## Homo sapiens HSPA7 (Putative heat shock 70 kDa protein 7)

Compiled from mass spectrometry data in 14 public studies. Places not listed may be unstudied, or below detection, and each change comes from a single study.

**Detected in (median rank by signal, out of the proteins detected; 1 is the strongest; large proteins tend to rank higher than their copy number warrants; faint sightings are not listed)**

- KM12 cells [no. 85 of 6700 (1 study)]
- urinary bladder [no. 280 of 4600 (1 study)]
- SiHa cells [no. 170 of 1400 (1 study)]
- C-33 A cells [no. 260 of 1400 (1 study)]
- LP-1 cells [no. 1200 of 8100 (1 study)]
- seminal plasma [no. 400 of 780 (1 study)]
- MCF7-TR cells [no. 560 of 1300 (1 study)]
- MO3.13 cells [no. 660 of 1500 (2 studies, 470 to 840)]
- OPM-2 cells [no. 1600 of 8100 (1 study)]
- semen [no. 940 of 1800 (1 study)]
- decidua [no. 1300 of 1900 (1 study)]
- heart left ventricle [no. 1700 of 2500 (1 study)]
- MelJuSo cells [no. 3700 of 6700 (1 study)]

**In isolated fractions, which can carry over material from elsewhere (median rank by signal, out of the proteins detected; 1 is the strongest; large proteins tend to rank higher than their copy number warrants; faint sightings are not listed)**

- HEK293 cells, soluble fraction [no. 110 of 4300 (1 study)]
- H69AR cells, membranes [no. 120 of 830 (1 study)]
- MRC-5 cells, membranes [no. 160 of 870 (1 study)]
- Jurkat cells, extracellular vesicles [no. 400 of 1600 (1 study)]